## Slco3a1 Solute carrier organic anion transporter family member 3A1, Rattus norvegicus [Q99N02]

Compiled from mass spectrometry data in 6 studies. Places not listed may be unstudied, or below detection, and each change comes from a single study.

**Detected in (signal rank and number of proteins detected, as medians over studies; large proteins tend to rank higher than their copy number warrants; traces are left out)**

- cultured neuronal cells; rank 1500 of 6300 (1 study)
- INS-1 832/13 cells; rank 2100 of 3200 (1 study)
- INS-1E cells; rank 6700 of 10000 (1 study)

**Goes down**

- thapsigargin 200 nM (16 h) vs untreated [rat INS-1E insulinoma cells]: 1.7× (n=2)
- thapsigargin 200 nM (24 h) vs untreated [rat INS-1E insulinoma cells]: 1.7× (n=2)
- 3 days of differentiation vs undifferentiated myoblasts [membrane-enriched fraction of rat L6 myoblast cell line differentiated into myotubes]: 1.5× (n=3)
- 7-day myotubes vs undifferentiated myoblasts [membrane-enriched fraction of rat L6 myoblast cell line differentiated into myotubes]: 1.8× (n=3)
- Tbx18 transduction vs GFP transduction [neonatal rat ventricular myocytes in culture]: 1.5× (n=5)